Protein composition of decellularized testis extracellular matrix from men with idiopathic non-obstructive azoospermia (Homo sapiens) (rows 1–281 of 563)

Testicular tissue from men with idiopathic non-obstructive azoospermia was decellularized, and the remaining extracellular matrix was solubilized and analysed by label-free mass spectrometry. The men included both those in whom sperm could be surgically retrieved and those with germ cell aplasia, where seminiferous tubules contain Sertoli cells but no germ cells, and they are pooled here. Decellularization aims to remove cells while keeping matrix proteins such as collagens, laminins and proteoglycans.

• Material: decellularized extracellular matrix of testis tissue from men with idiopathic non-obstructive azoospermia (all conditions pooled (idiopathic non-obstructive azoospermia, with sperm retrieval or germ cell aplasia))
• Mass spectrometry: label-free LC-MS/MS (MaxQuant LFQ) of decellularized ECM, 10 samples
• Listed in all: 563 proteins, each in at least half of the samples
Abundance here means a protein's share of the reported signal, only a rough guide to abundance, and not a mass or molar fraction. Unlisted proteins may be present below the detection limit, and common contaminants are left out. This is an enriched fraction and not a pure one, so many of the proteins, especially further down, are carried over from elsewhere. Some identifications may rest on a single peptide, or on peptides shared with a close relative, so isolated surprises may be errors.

1. COL6A3 (Collagen alpha-3(VI) chain) [P12111] | 150000 ppm
2. VIM/GFAP/NEFM/… (Vimentin) [P08670] | 110000 ppm
3. H2AC18/H2AC20/H2AC11/… (Histone H2A type 2-A) [Q6FI13] | 68000 ppm
4. COL6A1 (Collagen alpha-1(VI) chain) [P12109] | 51000 ppm
5. COL6A2 (Collagen alpha-2(VI) chain) [P12110] | 42000 ppm
6. H2BC12/H2BC12L/H2BC11 (Histone H2B type 1-K) [O60814] | 33000 ppm
7. H4C1 (Histone H4) [P62805] | 25000 ppm
8. H3-3A/H3-4/H3-5 (Histone H3.3) [P84243] | 24000 ppm
9. TUBB4B (Tubulin beta-4B chain) [P68371] | 23000 ppm
10. ACTC1/ACTA1/ACTG2 (Actin, alpha cardiac muscle 1) [P68032] | 21000 ppm
11. MYH11/MYH7B/MYH2/… (Myosin-11) [P35749] | 16000 ppm
12. BGN (Biglycan) [P21810] | 15000 ppm
13. ACTG1 (Actin, cytoplasmic 2) [P63261] | 12000 ppm
14. SEPTIN2 (Septin-2) [Q15019] | 12000 ppm
15. MFAP4 (Microfibril-associated glycoprotein 4) [P55083] | 12000 ppm
16. LMNA (Prelamin-A/C) [P02545] | 12000 ppm
17. APCS (Serum amyloid P-component) [P02743] | 12000 ppm
18. FGB (Fibrinogen beta chain) [P02675] | 11000 ppm
19. FBN1 (Fibrillin-1) [P35555] | 11000 ppm
20. LAMB2/LAMB4 (Laminin subunit beta-2) [P55268] | 9900 ppm
21. FGG (Fibrinogen gamma chain) [P02679] | 9900 ppm
22. HSPG2 (Basement membrane-specific heparan sulfate proteoglycan core protein) [P98160] | 9600 ppm
23. DPT (Dermatopontin) [Q07507] | 9100 ppm
24. TUBA1B/TUBA4A (Tubulin alpha-1B chain) [P68363] | 8700 ppm
25. VTN (Vitronectin) [P04004] | 7900 ppm
26. OGN (Mimecan) [P20774] | 7100 ppm
27. CLU (Clusterin) [P10909] | 7000 ppm
28. NID1 (Nidogen-1) [P14543] | 6600 ppm
29. BANF1 (Barrier-to-autointegration factor) [O75531] | 6400 ppm
30. FGA (Fibrinogen alpha chain) [P02671] | 6400 ppm
31. SERPINA1/SERPINA2 (Alpha-1-antitrypsin) [P01009] | 6400 ppm
32. IMMT (MICOS complex subunit MIC60) [Q16891] | 6200 ppm
33. MVP (Major vault protein) [Q14764] | 6100 ppm
34. LAMC1 (Laminin subunit gamma-1) [P11047] | 6000 ppm
35. COL1A2 (Collagen alpha-2(I) chain) [P08123] | 5900 ppm
36. PLEC (Plectin) [Q15149] | 5500 ppm
37. MYH9/ACIN1 (Myosin-9) [P35579] | 5200 ppm
38. ASPN (Asporin) [Q9BXN1] | 4600 ppm
39. DCN (Decorin) [P07585] | 4600 ppm
40. MACROH2A2 (Core histone macro-H2A.2) [Q9P0M6] | 4500 ppm
41. COL1A1 (Collagen alpha-1(I) chain) [P02452] | 4400 ppm
42. FLNA (Filamin-A) [P21333] | 4400 ppm
43. PHB1 (Prohibitin 1) [P35232] | 4300 ppm
44. NPM1 (Nucleophosmin) [P06748] | 4300 ppm
45. VDAC1 (Non-selective voltage-gated ion channel VDAC1) [P21796] | 4200 ppm
46. LAMA1 (Laminin subunit alpha-1) [P25391] | 4000 ppm
47. EMILIN1 (EMILIN-1) [Q9Y6C2] | 3800 ppm
48. COL4A2 (Collagen alpha-2(IV) chain) [P08572] | 3800 ppm
49. TUBB8 (Tubulin beta-8 chain) [Q3ZCM7] | 3400 ppm
50. PHB2 (Prohibitin-2) [Q99623] | 3300 ppm
51. TUBB (Tubulin beta chain) [P07437] | 3300 ppm
52. PRELP (Prolargin) [P51888] | 3300 ppm
53. COL4A1 (Collagen alpha-1(IV) chain) [P02462] | 3300 ppm
54. TGFBI (Transforming growth factor-beta-induced protein ig-h3) [Q15582] | 3300 ppm
55. CHCHD3 (MICOS complex subunit MIC19) [Q9NX63] | 2900 ppm
56. HSPA8 (Heat shock cognate 71 kDa protein) [P11142] | 2700 ppm
57. TUBB4A/TUBB6 (Tubulin beta-4A chain) [P04350] | 2700 ppm
58. H2AC4/H2AC25/H2AC6/… (Histone H2A type 1-B/E) [P04908] | 2600 ppm
59. NT5E (5'-nucleotidase) [P21589] | 2400 ppm
60. LAMA2 (Laminin subunit alpha-2) [A0A087WYF1] | 2300 ppm
61. SEPTIN6/SEPTIN11 (Septin-6) [Q14141] | 2300 ppm
62. CMA1 (Chymase) [P23946] | 2200 ppm
63. RPN1 (Dolichyl-diphosphooligosaccharide--protein glycosyltransferase subunit 1) [P04843] | 2100 ppm
64. CKAP4/ZFYVE19 (Cytoskeleton-associated protein 4) [Q07065] | 2000 ppm
65. LUM (Lumican) [P51884] | 2000 ppm
66. CPA3 (Mast cell carboxypeptidase A) [P15088] | 2000 ppm
67. TINAGL1 (Tubulointerstitial nephritis antigen-like) [Q9GZM7] | 1900 ppm
68. SPTAN1 (Spectrin alpha chain, non-erythrocytic 1) [Q13813] | 1900 ppm
69. C3 (Complement C3) [P01024] | 1800 ppm
70. FN1 (Fibronectin) [P02751] | 1700 ppm
71. RPS9 (Small ribosomal subunit protein uS4) [P46781] | 1600 ppm
72. VCAN (Versican core protein) [P13611] | 1600 ppm
73. TPM3 (Tropomyosin alpha-3 chain) [P06753] | 1600 ppm
74. H2AX/H2AC1 (Histone H2AX) [P16104] | 1600 ppm, detected in 7 of 10
75. HNRNPM (Heterogeneous nuclear ribonucleoprotein M) [P52272] | 1600 ppm
76. LTBP4 (Latent-transforming growth factor beta-binding protein 4) [Q8N2S1] | 1500 ppm
77. MACROH2A1 (Core histone macro-H2A.1) [O75367] | 1500 ppm
78. TMEM43 (Transmembrane protein 43) [Q9BTV4] | 1500 ppm
79. CMAS (N-acylneuraminate cytidylyltransferase) [Q8NFW8] | 1400 ppm
80. RPN2 (Dolichyl-diphosphooligosaccharide--protein glycosyltransferase subunit 2) [P04844] | 1400 ppm
81. SEPTIN7/SEPTIN4 (Septin-7) [Q16181] | 1400 ppm
82. TGM2/TGM5 (Protein-glutamine gamma-glutamyltransferase 2) [P21980] | 1400 ppm
83. COL15A1 (Collagen alpha-1(XV) chain) [P39059] | 1300 ppm
84. ALB (Albumin) [P02768] | 1300 ppm
85. DPEP1 (Dipeptidase 1) [P16444] | 1300 ppm
86. SEPTIN14 (Septin-14) [Q6ZU15] | 1300 ppm
87. LAMA5 (Laminin subunit alpha-5) [O15230] | 1300 ppm
88. VDAC2 (Non-selective voltage-gated ion channel VDAC2) [P45880] | 1300 ppm
89. TMED9 (Transmembrane emp24 domain-containing protein 9) [Q9BVK6] | 1200 ppm
90. FLNB (Filamin-B) [O75369] | 1200 ppm
91. LAMB1 (Laminin subunit beta-1) [P07942] | 1200 ppm
92. DDOST (Dolichyl-diphosphooligosaccharide--protein glycosyltransferase 48 kDa subunit) [P39656] | 1200 ppm
93. SEPTIN9 (Septin-9) [Q9UHD8] | 1100 ppm
94. MYL6 (Myosin light polypeptide 6) [P60660] | 1000 ppm
95. SBSPON (Somatomedin-B and thrombospondin type-1 domain-containing protein) [Q8IVN8] | 970 ppm
96. SPTBN1/SPTB/SPTBN4 (Spectrin beta chain, non-erythrocytic 1) [Q01082] | 950 ppm
97. CHCHD6 (MICOS complex subunit MIC25) [Q9BRQ6] | 940 ppm
98. CGN/MTMR2 (Cingulin) [Q9P2M7] | 850 ppm
99. PRND (Prion-like protein doppel) [Q9UKY0] | 840 ppm
100. HSPA5 (Endoplasmic reticulum chaperone BiP) [P11021] | 820 ppm
101. FBLN2 (Fibulin-2) [P98095] | 820 ppm
102. APOE (Apolipoprotein E) [P02649] | 810 ppm
103. EEF1A1/EEF1A1P5/EEF1A2 (Elongation factor 1-alpha 1) [P68104] | 800 ppm
104. MYL6B (Myosin light chain 6B) [P14649] | 790 ppm
105. CAPZA2 (F-actin-capping protein subunit alpha-2) [P47755] | 790 ppm
106. LAMC3 (Laminin subunit gamma-3) [Q9Y6N6] | 770 ppm
107. MFAP5 (Microfibrillar-associated protein 5) [Q13361] | 740 ppm
108. ERLIN2 (Erlin-2) [O94905] | 740 ppm
109. RPS18 (Small ribosomal subunit protein uS13) [P62269] | 710 ppm
110. GSN (Gelsolin) [P06396] | 700 ppm
111. AGRN (Agrin) [O00468] | 700 ppm
112. NDUFS1 (NADH-ubiquinone oxidoreductase 75 kDa subunit, mitochondrial) [P28331] | 680 ppm
113. UBC/UBB/RPS27A (Polyubiquitin-C) [P0CG48] | 680 ppm
114. IGHG1 (Immunoglobulin heavy constant gamma 1) [P01857] | 670 ppm
115. SYNE2 (Nesprin-2) [Q8WXH0] | 670 ppm
116. CD59 (CD59 glycoprotein) [P13987] | 650 ppm
117. DYNC1H1 (Cytoplasmic dynein 1 heavy chain 1) [Q14204] | 640 ppm
118. GAPDH (Glyceraldehyde-3-phosphate dehydrogenase) [P04406] | 630 ppm
119. PRDX1 (Peroxiredoxin-1) [Q06830] | 620 ppm
120. SOD3 (Extracellular superoxide dismutase [Cu-Zn]) [P08294] | 610 ppm
121. COL16A1 (Collagen alpha-1(XVI) chain) [Q07092] | 570 ppm
122. IGKC/IGKV3-15/IGKV3-7 (Immunoglobulin kappa constant) [P01834] | 570 ppm
123. FATE1 (Fetal and adult testis-expressed transcript protein) [Q969F0] | 550 ppm
124. ATP5F1A (ATP synthase F(1) complex subunit alpha, mitochondrial) [P25705] | 520 ppm
125. SLC25A6/SLC25A31 (ADP/ATP translocase 3) [P12236] | 510 ppm
126. CFHR5 (Complement factor H-related protein 5) [Q9BXR6] | 510 ppm
127. SLMAP (Sarcolemmal membrane-associated protein) [Q14BN4] | 500 ppm
128. AHNAK (Neuroblast differentiation-associated protein AHNAK) [Q09666] | 490 ppm
129. H2AZ1/H2AZ2 (Histone H2A.Z) [P0C0S5] | 480 ppm
130. CAPZA1 (F-actin-capping protein subunit alpha-1) [P52907] | 480 ppm
131. SUN2 (SUN domain-containing protein 2) [Q9UH99] | 470 ppm
132. SSR4 (Translocon-associated protein subunit delta) [P51571] | 460 ppm
133. CTSG (Cathepsin G) [P08311] | 450 ppm
134. TMED10 (Transmembrane emp24 domain-containing protein 10) [P49755] | 450 ppm
135. PRDX4 (Peroxiredoxin-4) [Q13162] | 450 ppm
136. SERPINH1 (Serpin H1) [P50454] | 440 ppm
137. VWF (von Willebrand factor) [P04275] | 440 ppm
138. BCAP31 (B-cell receptor-associated protein 31) [P51572] | 430 ppm
139. POSTN (Periostin) [Q15063] | 420 ppm
140. AIFM1 (Apoptosis-inducing factor 1, mitochondrial) [O95831] | 420 ppm
141. C9/DOCK10 (Complement component C9) [P02748] | 410 ppm
142. LMNB2 (Lamin-B2) [Q03252] | 400 ppm
143. HADHB (Trifunctional enzyme subunit beta, mitochondrial) [P55084] | 390 ppm
144. ITPR3/ITPR2 (Inositol 1,4,5-trisphosphate-gated calcium channel ITPR3) [Q14573] | 380 ppm
145. PLAC9 (Placenta-specific protein 9) [Q5JTB6] | 370 ppm
146. EMD (Emerin) [P50402] | 370 ppm
147. ACBD5 (Acyl-CoA-binding domain-containing protein 5) [Q5T8D3] | 360 ppm
148. CAPZB (F-actin-capping protein subunit beta) [P47756] | 360 ppm
149. KANK2/KANK1 (KN motif and ankyrin repeat domain-containing protein 2) [Q63ZY3] | 360 ppm
150. TUBA1C/TUBAL3/TUBA4B (Tubulin alpha-1C chain) [Q9BQE3] | 360 ppm, detected in 9 of 10
151. LGALS3BP (Galectin-3-binding protein) [Q08380] | 350 ppm
152. LGALS1 (Galectin-1) [P09382] | 340 ppm
153. CHMP4B/CHMP4BP1/CHMP4C (Charged multivesicular body protein 4b) [Q9H444] | 340 ppm
154. MYO1C (Unconventional myosin-Ic) [O00159] | 340 ppm
155. ATP5F1B (ATP synthase F(1) complex subunit beta, mitochondrial) [P06576] | 320 ppm
156. PTGDS (Prostaglandin-H2 D-isomerase) [P41222] | 320 ppm
157. NID2 (Nidogen-2) [Q14112] | 320 ppm
158. HADHA (Trifunctional enzyme subunit alpha, mitochondrial) [P40939] | 320 ppm
159. CDC42BPB/CDC42BPA (Serine/threonine-protein kinase MRCK beta) [Q9Y5S2] | 320 ppm
160. KTN1 (Kinectin) [Q86UP2] | 310 ppm
161. AIMP1 (Aminoacyl tRNA synthase complex-interacting multifunctional protein 1) [Q12904] | 310 ppm
162. NDUFA5 (NADH dehydrogenase [ubiquinone] 1 alpha subcomplex subunit 5) [Q16718] | 300 ppm
163. HSPA1A (Heat shock 70 kDa protein 1A/1B) [V9GZ37] | 300 ppm
164. MFAP2 (Microfibrillar-associated protein 2) [P55001] | 300 ppm
165. COL5A2/COL2A1 (Collagen alpha-2(V) chain) [P05997] | 300 ppm
166. NDUFV1 (NADH dehydrogenase [ubiquinone] flavoprotein 1, mitochondrial) [P49821] | 300 ppm
167. SSBP1 (Single-stranded DNA-binding protein, mitochondrial) [Q04837] | 280 ppm
168. C5 (Complement C5) [P01031] | 280 ppm
169. RTCB (RNA-splicing ligase RtcB homolog) [Q9Y3I0] | 280 ppm
170. RPS3 (Small ribosomal subunit protein uS3) [P23396] | 270 ppm
171. AMBP (Protein AMBP) [P02760] | 270 ppm
172. VWA1 (von Willebrand factor A domain-containing protein 1) [Q6PCB0] | 270 ppm
173. CACNA2D1 (Voltage-dependent calcium channel subunit alpha-2/delta-1) [P54289] | 270 ppm
174. SAMM50 (Sorting and assembly machinery component 50 homolog) [Q9Y512] | 260 ppm
175. RTRAF (RNA transcription, translation and transport factor protein) [Q9Y224] | 260 ppm
176. MYH10 (Myosin-10) [P35580] | 260 ppm
177. SEMA7A (Semaphorin-7A) [O75326] | 250 ppm
178. COL4A6 (Collagen alpha-6(IV) chain) [Q14031] | 250 ppm
179. RPS8 (Small ribosomal subunit protein eS8) [P62241] | 240 ppm
180. TMED4 (Transmembrane emp24 domain-containing protein 4) [Q7Z7H5] | 240 ppm
181. RPL3 (Large ribosomal subunit protein uL3) [P39023] | 240 ppm
182. RPL6 (Large ribosomal subunit protein eL6) [Q02878] | 230 ppm
183. NDUFS3 (NADH dehydrogenase [ubiquinone] iron-sulfur protein 3, mitochondrial) [O75489] | 220 ppm
184. PRKDC (DNA-dependent protein kinase catalytic subunit) [P78527] | 220 ppm
185. CLTC/CLTCL1 (Clathrin heavy chain 1) [Q00610] | 220 ppm
186. C4B (Complement C4-B) [P0C0L5] | 210 ppm
187. DEFB119 (Beta-defensin 119) [Q8N690] | 210 ppm, detected in 9 of 10
188. DLST (Dihydrolipoyllysine-residue succinyltransferase component of 2-oxoglutarate dehydrogenase complex, mitochondrial) [P36957] | 210 ppm
189. ATAD3A/ATAD3B/ATAD3C (ATPase family AAA domain-containing protein 3A) [Q9NVI7] | 210 ppm
190. RPS11 (Small ribosomal subunit protein uS17) [P62280] | 200 ppm
191. LMAN1 (Protein ERGIC-53) [P49257] | 200 ppm
192. KIF5C/KIF5A (Kinesin heavy chain isoform 5C) [O60282] | 200 ppm
193. SERPINC1 (Antithrombin-III) [P01008] | 200 ppm
194. STOM (Stomatin) [P27105] | 200 ppm
195. NDUFS2 (NADH dehydrogenase [ubiquinone] iron-sulfur protein 2, mitochondrial) [O75306] | 200 ppm
196. NDUFV2 (NADH dehydrogenase [ubiquinone] flavoprotein 2, mitochondrial) [P19404] | 200 ppm
197. CCN5 (CCN family member 5) [O76076] | 190 ppm
198. NDUFS6 (NADH dehydrogenase [ubiquinone] iron-sulfur protein 6, mitochondrial) [O75380] | 190 ppm
199. VAPA (Vesicle-associated membrane protein-associated protein A) [Q9P0L0] | 190 ppm
200. NDUFB9 (NADH dehydrogenase [ubiquinone] 1 beta subcomplex subunit 9) [Q9Y6M9] | 190 ppm
201. MATR3 (Matrin-3) [P43243] | 190 ppm
202. TPSB2/TPSAB1/TPSD1/… (Tryptase beta-2) [P20231] | 190 ppm
203. RPL28 (Large ribosomal subunit protein eL28) [P46779] | 190 ppm
204. CAV1/CAV3 (Caveolin-1) [Q03135] | 190 ppm
205. NDUFB10 (NADH dehydrogenase [ubiquinone] 1 beta subcomplex subunit 10) [O96000] | 180 ppm
206. MYO6 (Unconventional myosin-VI) [Q9UM54] | 180 ppm
207. RPS6 (Small ribosomal subunit protein eS6) [P62753] | 170 ppm
208. MYO18A (Unconventional myosin-XVIIIa) [Q92614] | 170 ppm
209. CAMK2D (Calcium/calmodulin-dependent protein kinase type II subunit delta) [Q13557] | 170 ppm
210. RPL13 (Large ribosomal subunit protein eL13) [P26373] | 170 ppm
211. CALD1 (Caldesmon) [Q05682] | 160 ppm
212. NDUFS8 (NADH dehydrogenase [ubiquinone] iron-sulfur protein 8, mitochondrial) [O00217] | 160 ppm
213. VDAC3 (Non-selective voltage-gated ion channel VDAC3) [Q9Y277] | 160 ppm
214. MYL9 (Myosin regulatory light polypeptide 9) [P24844] | 160 ppm, detected in 9 of 10
215. HSPB1 (Heat shock protein beta-1) [P04792] | 150 ppm
216. TLN1 (Talin-1) [Q9Y490] | 150 ppm
217. ATP5F1C (ATP synthase F(1) complex subunit gamma, mitochondrial) [P36542] | 150 ppm
218. RPL32 (Large ribosomal subunit protein eL32) [P62910] | 150 ppm
219. NME2/NME1/NME2P1 (Nucleoside diphosphate kinase B) [P22392] | 150 ppm
220. RPL7 (Large ribosomal subunit protein uL30) [P18124] | 150 ppm
221. TUFM (Elongation factor Tu, mitochondrial) [P49411] | 150 ppm
222. SLC25A4 (ADP/ATP translocase 1) [P12235] | 140 ppm
223. SON (Protein SON) [P18583] | 140 ppm
224. MAP1B/MAP1A (Microtubule-associated protein 1B) [P46821] | 140 ppm
225. TCP1 (T-complex protein 1 subunit alpha) [P17987] | 140 ppm
226. H2AC21 (Histone H2A type 2-B) [Q8IUE6] | 140 ppm, detected in 8 of 10
227. RPS2 (Small ribosomal subunit protein uS5) [P15880] | 140 ppm
228. DECR1 (2,4-dienoyl-CoA reductase [(3E)-enoyl-CoA-producing], mitochondrial) [Q16698] | 140 ppm
229. PEX14 (Peroxisomal membrane protein PEX14) [O75381] | 130 ppm
230. NDUFA13 (NADH dehydrogenase [ubiquinone] 1 alpha subcomplex subunit 13) [Q9P0J0] | 130 ppm
231. CCDC47 (PAT complex subunit CCDC47) [Q96A33] | 130 ppm, detected in 9 of 10
232. DES (Desmin) [P17661] | 130 ppm
233. ACTN1/ACTN2 (Alpha-actinin-1) [P12814] | 120 ppm
234. BCAM (Basal cell adhesion molecule) [P50895] | 120 ppm
235. TNS1/TNS3 (Tensin-1) [Q9HBL0] | 120 ppm
236. TMOD3/TMOD2 (Tropomodulin-3) [Q9NYL9] | 120 ppm
237. C6 (Complement component C6) [P13671] | 120 ppm
238. TMED5 (Transmembrane emp24 domain-containing protein 5) [Q9Y3A6] | 120 ppm, detected in 9 of 10
239. RPL18 (Large ribosomal subunit protein eL18) [Q07020] | 120 ppm
240. EPRS1 (Bifunctional glutamate/proline--tRNA ligase) [P07814] | 120 ppm
241. TUBB2A/TUBB2B/TUBB8B/… (Tubulin beta-2A chain) [Q13885] | 120 ppm, detected in 8 of 10
242. TICAM2/TMED7 (TIR domain-containing adapter molecule 2) [Q86XR7] | 120 ppm
243. RPS16 (Small ribosomal subunit protein uS9) [P62249] | 120 ppm
244. LAMA4 (Laminin subunit alpha-4) [Q16363] | 120 ppm
245. FBN2 (Fibrillin-2) [P35556] | 120 ppm, detected in 6 of 10
246. DARS1 (Aspartate--tRNA ligase, cytoplasmic) [P14868] | 120 ppm
247. DDX1 (ATP-dependent RNA helicase DDX1) [Q92499] | 120 ppm
248. CENPV (Centromere protein V) [Q7Z7K6] | 120 ppm
249. MLEC (Malectin) [Q14165] | 120 ppm
250. RPL14 (Large ribosomal subunit protein eL14) [P50914] | 120 ppm
251. KIAA1217 (Sickle tail protein homolog) [Q5T5P2] | 110 ppm
252. TMED2 (Transmembrane emp24 domain-containing protein 2) [Q15363] | 110 ppm, detected in 9 of 10
253. EEF1E1 (Eukaryotic translation elongation factor 1 epsilon-1) [O43324] | 110 ppm
254. FGL2 (Fibroleukin) [Q14314] | 110 ppm
255. TECR (Very-long-chain enoyl-CoA reductase) [Q9NZ01] | 110 ppm, detected in 9 of 10
256. TPM4 (Tropomyosin alpha-4 chain) [P67936] | 110 ppm
257. ILVBL (2-hydroxyacyl-CoA lyase 2) [A1L0T0] | 110 ppm
258. GNB1/GNB3 (Guanine nucleotide-binding protein G(I)/G(S)/G(T) subunit beta-1) [P62873] | 110 ppm
259. ITPRID2 (Protein ITPRID2) [P28290] | 100 ppm
260. RPL4 (Large ribosomal subunit protein uL4) [P36578] | 100 ppm
261. BAG2 (BAG family molecular chaperone regulator 2) [O95816] | 100 ppm
262. PIGS (GPI-anchor transamidase component PIGS) [Q96S52] | 100 ppm
263. DYNLL1/DYNLL2 (Dynein light chain 1, cytoplasmic) [P63167] | 100 ppm
264. DDB1 (DNA damage-binding protein 1) [Q16531] | 100 ppm
265. COL18A1 (Collagen alpha-1(XVIII) chain) [P39060] | 100 ppm
266. IARS1 (Isoleucine--tRNA ligase, cytoplasmic) [P41252] | 100 ppm
267. RPL23 (Large ribosomal subunit protein uL14) [P62829] | 100 ppm
268. DLAT (Dihydrolipoyllysine-residue acetyltransferase component of pyruvate dehydrogenase complex, mitochondrial) [P10515] | 100 ppm
269. PHKA1 (Phosphorylase b kinase regulatory subunit alpha, skeletal muscle isoform) [P46020] | 100 ppm, detected in 9 of 10
270. RPLP2 (Large ribosomal subunit protein P2) [P05387] | 99 ppm
271. CYP17A1 (Steroid 17-alpha-hydroxylase/17,20 lyase) [P05093] | 99 ppm
272. NDUFA6 (NADH dehydrogenase [ubiquinone] 1 alpha subcomplex subunit 6) [P56556] | 97 ppm
273. SMARCC2/SMARCC1 (SWI/SNF complex subunit SMARCC2) [Q8TAQ2] | 96 ppm
274. ATP2A2/ATP2A3 (Sarcoplasmic/endoplasmic reticulum calcium ATPase 2) [P16615] | 96 ppm, detected in 9 of 10
275. DNAJA3 (DnaJ homolog subfamily A member 3, mitochondrial) [Q96EY1] | 95 ppm
276. HNRNPU (Heterogeneous nuclear ribonucleoprotein U) [Q00839] | 94 ppm
277. IGLC2/IGLC3/IGLC6/… (Immunoglobulin lambda constant 2) [P0DOY2] | 91 ppm
278. RPL30 (Large ribosomal subunit protein eL30) [P62888] | 91 ppm
279. PSMC4 (26S proteasome regulatory subunit 6B) [P43686] | 90 ppm
280. NDUFA2 (NADH dehydrogenase [ubiquinone] 1 alpha subcomplex subunit 2) [O43678] | 90 ppm
281. ACTR3 (Actin-related protein 3) [P61158] | 89 ppm

Collagen VI chains lead the list, alongside basement-membrane components such as laminins, perlecan (HSPG2), nidogen-1 and collagen IV, and small leucine-rich proteoglycans like biglycan, decorin, asporin and mimecan. Histones, vimentin, tubulins and lamins show that decellularization left substantial cellular and nuclear residue, and smooth-muscle actin and myosin-11 probably come from peritubular myoid cells or vessel walls. Fibrinogen chains, serum amyloid P, vitronectin and alpha-1-antitrypsin reflect plasma proteins that bind to or are trapped in the matrix of a tissue that holds blood. Values are each protein's share of the total measured intensity, not absolute amounts.